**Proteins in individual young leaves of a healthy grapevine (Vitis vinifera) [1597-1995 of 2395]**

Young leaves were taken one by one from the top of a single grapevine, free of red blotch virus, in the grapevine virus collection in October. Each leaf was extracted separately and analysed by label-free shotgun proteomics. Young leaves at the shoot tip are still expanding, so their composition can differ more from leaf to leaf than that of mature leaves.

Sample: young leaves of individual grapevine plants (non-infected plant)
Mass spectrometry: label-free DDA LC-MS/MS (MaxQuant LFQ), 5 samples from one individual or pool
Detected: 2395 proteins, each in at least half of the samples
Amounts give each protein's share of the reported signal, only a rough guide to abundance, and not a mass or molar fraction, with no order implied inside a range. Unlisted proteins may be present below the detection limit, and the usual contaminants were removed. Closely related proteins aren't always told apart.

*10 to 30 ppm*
ADH2, Uncharacterized protein [A5C0I8]
Aox2, Ubiquinol oxidase [B2CKL9]
CHIT3, Acidic endochitinase [P51614]
GATA, Glutamyl-tRNA(Gln) amidotransferase subunit A, chloroplastic/mitochondrial [E0CTY1]
HT5, Hexose transporter [Q3L7K6]
I2E7N9, Carotenoid cleavage dioxygenase 1
Oxc, 2-hydroxyacyl-CoA lyase [F6HSN5]
PLDdelta, Phospholipase D [A0A0K1R0X4]
Q9S944, Vacuolar invertase 1, GIN1
rpl22, 50S ribosomal protein L22, chloroplastic [Q0ZIX9]
rpoB, DNA-directed RNA polymerase subunit beta [Q0ZJ28]
SAND, Vacuolar fusion protein MON1 homolog [D7SKY8]
sdh3, Succinate dehydrogenase subunit 3 [B6VJT4]
Tl1, Putative thaumatin-like protein [Q9M4G6]
VITISV_004401, Adenylosuccinate lyase [A5BMJ0]
VITISV_004804, Transmembrane 9 superfamily member [A5AWV8]
VITISV_007511, HIT domain-containing protein [A5BLX0]
VITISV_008490, Reverse transcriptase domain-containing protein [A5BLW1]
VITISV_008965, Phosphate transporter [A5BSH9]
VITISV_011749, 60S ribosomal protein L17-2 [A5B412]
VITISV_012544, Glycosyltransferase [A5C5V2]
VITISV_012676, NAD-dependent epimerase/dehydratase domain-containing protein [A5AXM6]
VITISV_013255, Translation factor GUF1 homolog, chloroplastic [A5B4D2]
VITISV_013832, DUF538 domain-containing protein [A5C9A4]
VITISV_014339, Uncoupling protein [A5C3V4]
VITISV_014852, UBA domain-containing protein [A5AYA9]
VITISV_015453, RuvB-like helicase [A5B5X9]
VITISV_018472, Secretory carrier-associated membrane protein [A5BBH9]
VITISV_019718, Fungal lipase-like domain-containing protein [A5AYQ6]
VITISV_023568, Glycerol-3-phosphate dehydrogenase [A5C9F4]
VITISV_024651, Peptidylprolyl isomerase [A5BH88]
VITISV_026358, Molybdopterin biosynthesis protein CNX1 [A5BE21]
VITISV_026490, Uroporphyrinogen decarboxylase [A5AYA5]
VITISV_026771, Uncharacterized protein [A5BU18]
VITISV_027349, Uncharacterized protein [A5AXF8]
VITISV_027707, Bifunctional inhibitor/plant lipid transfer protein/seed storage helical domain-containing protein [A5AQG3]
VITISV_029782, Reverse transcriptase domain-containing protein [A5BA79]
VITISV_029913, Protein cofactor assembly of complex C subunit B CCB1, chloroplastic [A5BSY3]
VITISV_032133, SEC1 family transport protein SLY1 [A5BHU2]
VITISV_033595, Uncharacterized protein [A5AGM4]
VITISV_036142, leucine--tRNA ligase [A5B5H7]
VITISV_037683, Xyloglucan endotransglucosylase/hydrolase [A5AQ11]
VITISV_038844, Nop domain-containing protein [A5ARV8]
VITISV_039839, ABC-type xenobiotic transporter [A5AIG7]
VITISV_040452, SKP1-like protein [A5BBC4]
VITISV_042367, Peptide-methionine (R)-S-oxide reductase [A5BF60]
VITISV_042376, Ribosomal protein L3 [A5BAZ0]
VITISV_043507, STI1 domain-containing protein [A5BU73]
VITISV_043977, Cytochrome b561 and DOMON domain-containing protein [A5C9K8]
VIT_00s0186g00020, Small ubiquitin-related modifier [A5C9H9]
VIT_00s0194g00270, Smr domain-containing protein [F6HCW3]
VIT_00s0220g00030, Sm protein F [D7SYP2]
VIT_00s0220g00070, Beta-glucosidase [F6H7V7]
VIT_00s0225g00220, MHD domain-containing protein [D7SYS4]
VIT_00s0267g00030, Membrane protein of ER body-like protein [F6HRK5]
VIT_00s0357g00020, 3-hydroxyacyl-[acyl-carrier-protein] dehydratase [D7TRA9]
VIT_00s0601g00030, ADP-ribosylation factor-like protein 8a [A5C504]
VIT_00s0868g00010, Glabrous enhancer-binding protein-like DBD domain-containing protein [D7TRY0]
VIT_00s0868g00020, Histone H2A [D7TRY1]
VIT_00s1206g00010, Peptidase A1 domain-containing protein [F6I7L9]
VIT_00s1547g00010, Photosynthetic NDH subunit of subcomplex B 4, chloroplastic [D6CH18]
VIT_01s0011g00400, G3BP-like protein [D7T9X5]
VIT_01s0011g01050, EGF-like calcium-binding domain-containing protein [F6HEY1]
VIT_01s0011g01520, 2,4-dienoyl-CoA reductase [(3E)-enoyl-CoA-producing] [A5AHN8]
VIT_01s0011g01900, GST C-terminal domain-containing protein [F6HFS2]
VIT_01s0011g02740, phosphoenolpyruvate carboxylase [F6HFQ3]
VIT_01s0011g03120, Metallo-beta-lactamase domain-containing protein [D7T986]
VIT_01s0011g04410, Sec-independent protein translocase protein TATC, chloroplastic [D7T8X4]
VIT_01s0011g06340, IAA-alanine resistance protein 1 [D7T8F6]
VIT_01s0026g01660, alpha-amylase [F6HPF1]
VIT_01s0127g00260, ATP citrate synthase [D7TDJ3]
VIT_01s0137g00180, Very-long-chain 3-oxoacyl-CoA reductase 1 [F6GVK2]
VIT_01s0150g00610, DNA repair RAD52-like protein 2, chloroplastic [F6HJ97]
VIT_01s0244g00170, Light-regulated protein [D7TYU4]
VIT_02s0012g00560, Tobamovirus multiplication protein 2A [F6HTC8]
VIT_02s0025g00370, 2-C-methyl-D-erythritol 2,4-cyclodiphosphate synthase domain-containing protein [F6HUN2]
VIT_02s0025g00640, Reticulon-like protein [D7TV84]
VIT_02s0025g01000, V-type proton ATPase subunit E [D7TVB7]
VIT_02s0025g02160, ABC transporter domain-containing protein [D7TVM3]
VIT_02s0025g03380, Short-chain dehydrogenase TIC 32, chloroplastic [D7TVY3]
VIT_02s0025g03430, GMP synthase [glutamine-hydrolyzing] [F6HUC3]
VIT_02s0154g00140, beta-ketoacyl-[acyl-carrier-protein] synthase III [D7TN17]
VIT_03s0017g01930, Cytochrome P450 97B2, chloroplastic [D7TUE2]
VIT_03s0038g00010, DEAD-box ATP-dependent RNA helicase 21 [F6I1B2]
VIT_03s0038g00750, Ubiquitin fusion degradation protein 1-like [D7U5G4]
VIT_03s0038g02280, Senescence domain-containing protein [F6I108]
VIT_03s0038g02340, HECT-type E3 ubiquitin transferase [F6I105]
VIT_03s0038g04510, AAA+ ATPase domain-containing protein [F6I0M1]
VIT_03s0063g02060, Phospholipase A-2-activating protein [D7TPX5]
VIT_03s0091g00230, Uncharacterized protein [A5BB38]
VIT_04s0008g00820, K Homology domain-containing protein [F6H392]
VIT_04s0008g01170, AAA+ ATPase domain-containing protein [F6H3N2]
VIT_04s0008g05650, Vesicle-associated membrane protein 711 [D7SUW1]
VIT_04s0008g05800, Tudor domain-containing protein [D7SUX3]
VIT_04s0008g06210, Flotillin-like [F6H3V9]
VIT_04s0008g06320, Protein MEMO1 [D7SV17]
VIT_04s0023g00720, Uncharacterized protein [F6GX17]
VIT_04s0023g02920, Protein FMP32, mitochondrial [F6GWQ3]
VIT_04s0023g03170, GDP-mannose 4,6-dehydratase [F6GWP0]
VIT_04s0044g00110, HMG box domain-containing protein [D7U469]
VIT_04s0044g00190, Enoyl reductase (ER) domain-containing protein [D7U461]
VIT_05s0020g02800, ATP-dependent (S)-NAD(P)H-hydrate dehydratase [F6HDM2]
VIT_05s0020g02990, 40S ribosomal protein S16 [A5ASC2]
VIT_05s0020g04480, Pyruvate kinase [F6HDW1]
VIT_05s0049g01840, Pre-mRNA-processing factor 19 [D7SZN5]
VIT_05s0062g00220, Protein TIC 22-like, chloroplastic [F6I4C7]
VIT_05s0077g01230, small monomeric GTPase [F6H737]
VIT_05s0077g01270, Acetate/butyrate--CoA ligase AAE7, peroxisomal [F6H739]
VIT_05s0094g01160, Enoyl reductase (ER) domain-containing protein [A5BNR6]
VIT_06s0004g01180, Peroxidase [F6GUF3]
VIT_06s0004g01240, Peroxidase [F6GUE9]
VIT_06s0004g01360, Selenoprotein O [F6GUD9]
VIT_06s0004g01880, Bacterial surface antigen (D15) domain-containing protein [F6GU80]
VIT_06s0004g02890, Protein disulfide-isomerase [F6GU04]
VIT_06s0004g02910, RuvB-like helicase [D7SKY0]
VIT_06s0004g03140, Isovaleryl-CoA dehydrogenase, mitochondrial [D7SKV8]
VIT_06s0004g03540, Mitogen-activated protein kinase [F6GTW7]
VIT_06s0004g04280, ADF-H domain-containing protein [F6GV37]
VIT_06s0004g04430, E2 ubiquitin-conjugating enzyme [F6GV29]
VIT_06s0004g05480, Eukaryotic translation initiation factor 3 subunit G [F6GUX9]
VIT_06s0004g05730, Uncharacterized protein [D7SK62]
VIT_06s0004g06920, CBM20 domain-containing protein [D7SJU7]
VIT_06s0004g07360, Protein phosphatase [D7SJQ3]
VIT_06s0004g08150, Trans-cinnamate 4-monooxygenase [A5BRL4]
VIT_06s0009g02550, Protein groES [D7T1A7]
VIT_06s0080g00160, Protein suppressor of K(+) transport growth defect 1 [F6HHH1]
VIT_06s0080g00560, N-carbamoylputrescine amidase [D7TCT6]
VIT_06s0080g01100, Protein FAM210B, mitochondrial [D7TCP7]
VIT_06s0080g01230, DnaJ protein-like [A5ALT5]
VIT_07s0005g01100, Importin subunit alpha [A5ARC5]
VIT_07s0005g01770, RNA helicase [A5ADC4]
VIT_07s0005g03980, RRM domain-containing protein [F6HZN8]
VIT_07s0031g00680, red chlorophyll catabolite reductase [D7SVY1]
VIT_07s0031g02490, Prenylcysteine lyase domain-containing protein [D7SWF2]
VIT_07s0129g01040, P-type ATPase A domain-containing protein [D7TTE6]
VIT_07s0141g00250, CG-1 domain-containing protein [F6HWM2]
VIT_07s0141g00260, Protein OSB2, chloroplastic [D7SQJ9]
VIT_08s0007g00060, 5-oxoprolinase [F6HLE2]
VIT_08s0007g00460, RNB domain-containing protein [D7THN0]
VIT_08s0007g01750, acetyl-CoA carboxytransferase [F6HKX6]
VIT_08s0007g04400, RNA helicase [F6HKF1]
VIT_08s0007g05370, Strictosidine synthase conserved region domain-containing protein [F6HK98]
VIT_08s0007g05490, Pyruvate kinase [F6HLQ8]
VIT_08s0007g06230, Outer envelope pore protein 16-3, chloroplastic/mitochondrial [F6HLK8]
VIT_08s0007g06710, Activator of 90 kDa heat shock protein ATPase-like 1 [F6HLH5]
VIT_08s0032g00840, Sucrose-phosphatase [A5BUI1]
VIT_08s0032g01150, t-SNARE coiled-coil homology domain-containing protein [F6I3K6]
VIT_08s0040g00470, Calmodulin [A5B473]
VIT_08s0040g01710, Phenylalanine ammonia-lyase [F6HR33]
VIT_08s0058g01230, Non-specific lipid-transfer protein [F6GXX3]
VIT_08s0058g01350, Protein fatty acid export 3, chloroplastic [F6GXW5]
VIT_08s0217g00030, RanBD1 domain-containing protein [D7SRG8]
VIT_09s0002g01090, Flavonoid 3'-monooxygenase [F6HXV7]
VIT_09s0002g01310, Cupin type-1 domain-containing protein [F6HXW8]
VIT_09s0002g01760, RNA helicase [F6HXZ5]
VIT_09s0002g01900, Aminopeptidase [F6HY05]
VIT_09s0002g02070, Protein FLX-like 3 [F6HY12]
VIT_09s0002g02100, RNA helicase [F6HY13]
VIT_09s0002g02140, Transmembrane 9 superfamily member [A5BV91]
VIT_09s0002g02470, Serine/threonine-protein phosphatase 2A 55 kDa regulatory subunit B [F6HY34]
VIT_09s0002g06120, Lipoyl-binding domain-containing protein [D7U0X4]
VIT_09s0002g06390, Peptide deformylase [D7U0Y9]
VIT_09s0018g01180, Uncharacterized protein [D7T3Z8]
VIT_09s0018g01870, D-3-phosphoglycerate dehydrogenase [F6HBZ6]
VIT_09s0054g00370, alpha-1,2-Mannosidase [D7SS40]
VIT_09s0054g00720, Uncharacterized protein [D7SS20]
VIT_10s0003g02610, Uncharacterized protein [F6HMG5]
VIT_10s0003g03130, 60S ribosomal protein L18a [A5AZG2]
VIT_10s0003g04630, Serine/threonine-protein phosphatase 6 regulatory subunit 2 [D7TKH5]
VIT_10s0003g04970, N-acetyl-D-glucosamine kinase [D7TKK1]
VIT_10s0116g00550, Dolichyl-diphosphooligosaccharide--protein glycosyltransferase subunit 3B [A5B513]
VIT_11s0016g01380, KH type-2 domain-containing protein [D7TCH5]
VIT_11s0016g01770, mitogen-activated protein kinase kinase [D7TCL2]
VIT_11s0016g02650, 60S ribosomal protein L31 [F6HGW8]
VIT_11s0016g02950, Profilin [D7TBE7]
VIT_11s0016g04710, Serine-threonine kinase receptor-associated protein [D7TBW1]
VIT_11s0037g00210, Transmembrane 9 superfamily member [F6HYJ2]
VIT_11s0037g00800, Carboxypeptidase [D7U1G2]
VIT_11s0065g00940, CpSecY [F6H9M6]
VIT_11s0149g00030, Transmembrane 9 superfamily member [F6HCJ7]
VIT_12s0028g02220, UBC core domain-containing protein [F6H4Z9]
VIT_12s0034g00080, Glycosyltransferase [F6H995]
VIT_12s0034g01080, 3-isopropylmalate dehydrogenase [D7T043]
VIT_12s0035g01080, Amine oxidase domain-containing protein [D7TGS3]
VIT_12s0035g01150, Uncharacterized protein [D7TGR5]
VIT_12s0035g02090, non-specific serine/threonine protein kinase [F6HJY5]
VIT_12s0057g00260, NADH:ubiquinone reductase (non-electrogenic) [D7TD11]
VIT_12s0057g01000, Transmembrane protein [D7TD70]
VIT_12s0134g00060, Uncharacterized protein [A5AW13]
VIT_12s0142g00190, Uncharacterized protein [D7TMN2]
VIT_12s0142g00670, RNA helicase [F6HP06]
VIT_13s0019g00550, ADF-H domain-containing protein [F6HN87]
VIT_13s0019g03680, Ureidoglycolate hydrolase [D7TME6]
VIT_13s0019g04770, Exocyst complex component Sec8 [F6HND4]
VIT_13s0019g05130, Carboxypeptidase [F6HNB7]
VIT_13s0019g05290, Acyl-CoA-binding domain-containing protein [D7TM16]
VIT_13s0019g05380, Uncharacterized protein [D7TM13]
VIT_13s0064g00650, Protein TAB2-like, chloroplastic [F6HBA5]
VIT_13s0064g01350, Clustered mitochondria protein homolog [D7T2X0]
VIT_13s0067g00180, hydroxyacylglutathione hydrolase [D7T4T3]
VIT_13s0067g02640, Alpha-galactosidase [D7T4E7]
VIT_13s0067g03060, tRNA-binding domain-containing protein [D7T4B9]
VIT_13s0067g03890, 3-ketoacyl-CoA synthase [A5B0J1]
VIT_13s0074g00150, Dihydrolipoamide acetyltransferase component of pyruvate dehydrogenase complex [F6I5U2]
VIT_13s0101g00410, Vesicle-associated membrane protein 727 [D7TNZ0]
VIT_14s0006g01020, RRM domain-containing protein [D7TSN8]
VIT_14s0006g01880, ATP-dependent Clp protease proteolytic subunit [F6HSM4]
VIT_14s0030g01650, Myelin-associated oligodendrocyte basic protein [F6HTU2]
VIT_14s0030g01910, PITH domain-containing protein [D7TUL3]
VIT_14s0036g00480, Tyrosine--tRNA ligase [F6H622]
VIT_14s0060g01510, Importin subunit alpha [D7UA03]
VIT_14s0066g00180, Ras-related protein RABB1b [D7TWF7]
VIT_14s0066g00560, 60S ribosomal protein L27a-3 [A5C234]
VIT_14s0068g02110, Sulfite oxidase [A5BE40]
VIT_14s0081g00240, phosphoribosylaminoimidazole carboxylase [F6HVK5]
VIT_14s0108g00270, Aldose 1-epimerase [F6H5Q1]
VIT_14s0108g00940, Starch synthase, chloroplastic/amyloplastic [F6H5U3]
VIT_14s0108g01110, plant cystathionine gamma-synthase [F6H5V4]
VIT_14s0108g01290, Uncharacterized protein [F6H5W4]
VIT_14s0128g00030, PsbP C-terminal domain-containing protein [F6HYX5]
VIT_14s0128g00380, Protein YIPF [D7U1Z7]
VIT_14s0171g00230, Transcription termination factor MTERF5, chloroplastic [F6I5K6]
VIT_14s0171g00280, Protein TPLATE [F6I5K8]
VIT_14s0219g00150, Succinate dehydrogenase [ubiquinone] iron-sulfur subunit, mitochondrial [F6GX63]
VIT_15s0021g01160, RRM domain-containing protein [D7SM13]
VIT_15s0021g01430, glycine--tRNA ligase [F6GVB3]
VIT_15s0021g01850, Peptidylprolyl isomerase [F6GV93]
VIT_15s0045g01310, UMP-CMP kinase [D7U5T7]
VIT_15s0046g00300, Exportin-2 [F6I6F2]
VIT_15s0046g01570, chitinase [D7UCJ5]
VIT_15s0046g02040, CAAX prenyl protease [D7UCF7]
VIT_15s0046g02200, Exocyst complex component SEC10b [D7UCE1]
VIT_15s0046g03390, RCK N-terminal domain-containing protein [F6I6I5]
VIT_15s0048g00800, SEC7 domain-containing protein [F6I376]
VIT_16s0039g00990, glutathione transferase [F6HEA5]
VIT_16s0039g02180, NADH dehydrogenase [ubiquinone] 1 alpha subcomplex subunit 12 [D7T7R0]
VIT_16s0098g01230, Cytochrome b5 heme-binding domain-containing protein [E0CV99]
VIT_16s0098g01270, Vacuolar protein sorting-associated protein 26A [F6H7D7]
VIT_16s0115g00080, 50S ribosomal protein L35 [F6HCM7]
VIT_17s0000g00870, D-cysteine desulfhydrase [F6I1V9]
VIT_17s0000g01720, Nucleolar protein 56 [F6GST1]
VIT_17s0000g04540, phosphopyruvate hydratase [F6GTG3]
VIT_17s0000g04630, phenylalanine--tRNA ligase [D7SIR4]
VIT_17s0000g04660, Agmatine deiminase [D7SIR1]
VIT_17s0000g05240, G3BP-like protein [D7SIK4]
VIT_17s0000g05550, Protein NRT1/ PTR family 2.11 [F6GTB2]
VIT_17s0000g10260, ABC1 atypical kinase-like domain-containing protein [D7SHA4]
VIT_17s0119g00350, 3,4-dihydroxy-2-butanone kinase [D7TYA2]
VIT_18s0001g01270, Methyltransferase PMT26 [F6H0F4]
VIT_18s0001g01430, Uncharacterized protein [F6HJC1]
VIT_18s0001g02810, AMP-dependent synthetase/ligase domain-containing protein [E0CR69]
VIT_18s0001g03600, Class II Histidinyl-tRNA synthetase (HisRS)-like catalytic core domain-containing protein [F6HMX8]
VIT_18s0001g07130, GEM-like 1 [F6H105]
VIT_18s0001g08010, PB1 domain-containing protein [F6GZK7]
VIT_18s0001g09220, adenine phosphoribosyltransferase [E0CP35]
VIT_18s0001g12130, Glycosyltransferase [F6H1G6]
VIT_18s0001g12640, CBS domain-containing protein [F6H053]
VIT_18s0001g13250, Thioredoxin [A5AML5]
VIT_18s0001g13750, RCC1-like domain-containing protein [E0CPK0]
VIT_18s0075g00210, Thioredoxin domain-containing protein [D7SRI7]
VIT_18s0089g00350, dynamin GTPase [D7SN01]
VIT_19s0014g05310, Protein transport protein Sec24-like [E0CT66]
VIT_19s0015g00470, threonine--tRNA ligase [D7UAH0]
VIT_19s0015g00700, GOLD domain-containing protein [D7UAI9]
VIT_19s0015g01010, Farnesyl diphosphate synthase [D7UAM1]
VIT_19s0015g01950, COP9 signalosome complex subunit 6 [D7UAV8]
VIT_19s0085g01000, RING-type domain-containing protein [F6H9S8]
VIT_19s0085g01130, THAP4-like heme-binding domain-containing protein [A5BBZ0]
VIT_19s0085g01150, Isocitrate dehydrogenase [D7T0Z7]
VIT_19s0085g01190, ABC transporter D family member 2, chloroplastic [F6H9R8]
VIT_19s0090g00410, Uncharacterized protein [F6HEK1]
VIT_19s0090g00910, Pyridoxal phosphate homeostasis protein [D7T812]
VIT_19s0177g00200, Phytocyanin domain-containing protein [D7T0B3]
VIT_19s0177g00310, Tryptophan synthase [F6H9B6]
ycf2-A, Protein Ycf2 [Q0ZIV6]

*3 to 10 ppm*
cul1, Uncharacterized protein [D7T6D9]
LBCY2, lycopene beta-cyclase [A5AR21]
MLO1, MLO-like protein [C6EWE5]
ndhM, NAD(P)H-quinone oxidoreductase subunit M, chloroplastic [A7NVJ4]
VITISV_008657, Uncharacterized protein [A5BTD9]
VITISV_010074, NADH dehydrogenase [ubiquinone] 1 alpha subcomplex assembly factor 3 [A5B6Y7]
VITISV_014971, EF-hand domain-containing protein [A5ATQ5]
VITISV_017884, AP complex subunit sigma [A5C1I3]
VITISV_018882, 60S ribosomal protein L13 [A5CB91]
VITISV_028551, 5-methyltetrahydropteroyltriglutamate--homocysteine S-methyltransferase [A5BSS2]
VITISV_031100, RRM domain-containing protein [A5C441]
VITISV_032501, EndoU domain-containing protein [A5AGJ0]
VITISV_033223, Stress-related protein [A5B0Z6]
VITISV_033511, Phosphoglycerate mutase-like protein 1 [A5BDS3]
VITISV_033518, 4-hydroxyphenylpyruvate dioxygenase [F6H586]
VITISV_033907, GS catalytic domain-containing protein [A5AJ73]
VITISV_036765, glutamine--tRNA ligase [A5BJW9]
VITISV_039692, Importin N-terminal domain-containing protein [A5BYX5]
VIT_00s0187g00360, Phytocyanin domain-containing protein [F6HRM9]
VIT_00s0220g00090, Mitochondrial proton/calcium exchanger protein [D7SYP8]
VIT_00s0220g00180, beta-N-acetylhexosaminidase [F6H7W3]
VIT_00s0229g00110, Agenet domain-containing protein [F6I040]
VIT_00s0231g00070, Cytochrome b561 and DOMON domain-containing protein [F6HRH7]
VIT_00s0370g00020, Clathrin light chain [F6HWS4]
VIT_00s0586g00020, Trafficking protein particle complex subunit 13 [D7UE86]
VIT_01s0011g00240, Carbohydrate kinase PfkB domain-containing protein [D7T9Y5]
VIT_01s0011g01990, Glycine cleavage system H protein [D7T9I4]
VIT_01s0011g05280, Transmembrane protein 214-A [F6HFG2]
VIT_01s0011g05300, Uncharacterized protein [F6HFG1]
VIT_01s0011g05450, Protein plant cadmium resistance 2 [D7T8N4]
VIT_01s0011g05650, Fe2OG dioxygenase domain-containing protein [F6HFE2]
VIT_01s0011g06300, Annexin [D7T8G1]
VIT_01s0150g00280, Uncharacterized protein [F6HJ76]
VIT_02s0025g01180, Mitochondrial adenine nucleotide transporter ADNT1 [D7TVD2]
VIT_02s0025g01570, Dynamin-related protein 5A [D7TVG9]
VIT_02s0025g03620, glutathione transferase [D7TW06]
VIT_02s0025g04610, Uncharacterized protein [F6HUI7]
VIT_02s0033g01330, ACB domain-containing protein [D7U3Z9]
VIT_03s0017g01060, Peptidylprolyl isomerase [D7TU83]
VIT_03s0038g00140, Glycosyltransferase 61 catalytic domain-containing protein [F6I1T6]
VIT_03s0038g02670, Uncharacterized protein [F6I0Y6]
VIT_03s0038g04010, Damage-control phosphatase ARMT1-like metal-binding domain-containing protein [D7U4Q7]
VIT_03s0088g00380, Tubulin alpha chain [F6HBQ3]
VIT_03s0180g00280, Glycosyltransferase [F6I5X7]
VIT_04s0008g06220, Small ribosomal subunit protein uS17 N-terminal domain-containing protein [D7SV08]
VIT_04s0023g01320, NAD(P)H dehydrogenase (quinone) [F6GWY9]
VIT_04s0044g01310, NAD(P)H-quinone oxidoreductase subunit O, chloroplastic [D7U4E0]
VIT_05s0020g01880, NAD(P)-binding Rossmann-fold superfamily protein [F6HDH6]
VIT_05s0020g03080, Long-chain-fatty-acid--CoA ligase [D7T6V1]
VIT_05s0020g04210, sulfate adenylyltransferase [A5AV70]
VIT_05s0094g00550, Acyl-[acyl-carrier-protein] desaturase [A5ARJ3]
VIT_05s0102g00730, Protein YIF1B [D7U1S5]
VIT_06s0004g02620, Phenylalanine ammonia-lyase [A5BPT8]
VIT_06s0004g04200, Ras-related protein RABE1c [D7SKK6]
VIT_06s0004g05030, AAA+ ATPase domain-containing protein [D7SKC8]
VIT_06s0009g00260, Serine/threonine-protein phosphatase [F6HAE8]
VIT_06s0080g00880, Nicalin [D7TCR2]
VIT_07s0005g00560, 60S ribosomal protein L22-2 [D7U2A1]
VIT_07s0005g00670, DUF538 domain-containing protein [F6HZ58]
VIT_07s0031g01420, ABC1 atypical kinase-like domain-containing protein [F6H4A0]
VIT_07s0031g02220, Uncharacterized protein [D7SWC3]
VIT_07s0031g03150, Enoyl reductase (ER) domain-containing protein [F6H4I9]
VIT_07s0129g00990, Protein kinase domain-containing protein [D7TTE1]
VIT_07s0130g00170, Cleft lip and palate transmembrane protein 1-like [D7TB25]
VIT_07s0151g00460, Methylcrotonoyl-CoA carboxylase subunit alpha, mitochondrial [D7TE06]
VIT_07s0191g00030, Ras-related protein Rab11A [A5BGY6]
VIT_08s0007g03440, AB hydrolase-1 domain-containing protein [D7TJ60]
VIT_08s0007g04520, Nicotinate N-methyltransferase 1 [F6HKE5]
VIT_08s0007g05060, ABC transporter B family member 1 [F6HKB3]
VIT_08s0007g05120, DNA gyrase subunit B [D7TIQ6]
VIT_08s0007g06400, C3H1-type domain-containing protein [F6HLJ6]
VIT_08s0007g06700, Thioredoxin domain-containing protein [F6HLH6]
VIT_08s0040g01280, UBA domain-containing protein [D7TQR0]
VIT_08s0058g00540, Protein kinase domain-containing protein [F6GXT3]
VIT_09s0002g02640, 40S ribosomal protein S30 [F6HY43]
VIT_09s0002g05790, Serine-threonine kinase receptor-associated protein [D7U0U7]
VIT_10s0003g01100, Senescence-specific cysteine protease SAG39 [F6HM87]
VIT_10s0003g02660, Ribosome maturation factor RimM [D7TJY9]
VIT_11s0016g00760, Ubiquinone biosynthesis protein [F6HGN5]
VIT_11s0016g01720, threonine synthase [F6HGV4]
VIT_11s0016g02050, Nucleosome assembly protein 12 [D7TB63]
VIT_11s0016g04320, Nudix hydrolase domain-containing protein [D7TBS5]
VIT_11s0016g05750, BED-type domain-containing protein [F6HHA9]
VIT_11s0052g01090, 4-coumarate--CoA ligase [F6GXF5]
VIT_11s0206g00130, VAMP-like protein YKT61 [A5BHS0]
VIT_12s0028g03490, Dihydroorotase, mitochondrial [F6H5E5]
VIT_12s0034g01180, Plastid lipid-associated protein/fibrillin conserved domain-containing protein [F6H915]
VIT_12s0034g01370, Protein RETICULATA-related 1, chloroplastic [F6H966]
VIT_12s0034g02230, UDP-glucose:glycoprotein glucosyltransferase [F6H932]
VIT_12s0057g01080, Nitrile-specifier protein 5 [F6HHQ2]
VIT_12s0059g01150, Uncharacterized protein [D7TEC3]
VIT_12s0059g01310, Small ubiquitin-related modifier [D7TED8]
VIT_13s0019g01260, 3-oxo-5-alpha-steroid 4-dehydrogenase C-terminal domain-containing protein [A5BAZ7]
VIT_13s0067g02560, GATA-type transcription activator N-terminal domain-containing protein [D7T4E9]
VIT_13s0067g03160, Ubiquinol-cytochrome c reductase complex 6.7 kDa protein [F6HC31]
VIT_13s0074g00210, Pyruvate kinase [F6I5U5]
VIT_13s0084g00620, Peptidyl-prolyl cis-trans isomerase [A5BKK3]
VIT_13s0084g00850, NAD(P)H dehydrogenase (quinone) [D7TX98]
VIT_13s0147g00220, ACT domain-containing protein ACR [F6GYX7]
VIT_14s0006g01790, Beta-glucosidase 44 [F6HSM0]
VIT_14s0030g01170, Uncharacterized protein [D7TUS9]
VIT_14s0060g00360, Aminotransferase class V domain-containing protein [F6I4H9]
VIT_14s0060g01100, Cytochrome c-552/DMSO reductase-like haem-binding domain-containing protein [D7UA37]
VIT_15s0021g02520, Uncharacterized protein [D7SLR9]
VIT_15s0046g01210, Glycosyltransferase [F6I6A7]
VIT_15s0046g03380, K(+) efflux antiporter 2, chloroplastic [F6I6I6]
VIT_15s0046g03600, Short-chain dehydrogenase/reductase [D7UC31]
VIT_16s0022g02340, fructokinase [D7T1T7]
VIT_16s0039g01610, V-type proton ATPase subunit H [D7T7L1]
VIT_16s0039g02220, Importin N-terminal domain-containing protein [A5BVQ5]
VIT_16s0050g01110, Polygalacturonase [F6H6C6]
VIT_16s0098g00970, Uncharacterized protein [F6H766]
VIT_16s0098g01180, NADP-dependent oxidoreductase domain-containing protein [F6H754]
VIT_17s0000g07070, Glycosyltransferase N-terminal domain-containing protein [D7SI32]
VIT_18s0001g04770, SAP domain-containing protein [E0CRG0]
VIT_18s0001g04860, Bifunctional aspartate aminotransferase and glutamate/aspartate-prephenate aminotransferase [E0CRG5]
VIT_18s0001g07340, Peptidase A1 domain-containing protein [F6H120]
VIT_18s0001g15710, Thioredoxin domain-containing protein [F6H0A8]
VIT_19s0014g00170, Peptide-methionine (R)-S-oxide reductase [F6H2J9]
VIT_19s0014g01900, Protein transport protein Sec24-like [F6H1Z6]
VIT_19s0014g02770, RING-type E3 ubiquitin transferase [F6H249]
VIT_19s0027g00380, Renalase [D7SWZ7]
VIT_19s0090g01610, C2 domain-containing protein [F6HEM4]
VIT_19s0177g00220, Electron transfer flavoprotein subunit alpha [D7T0B5]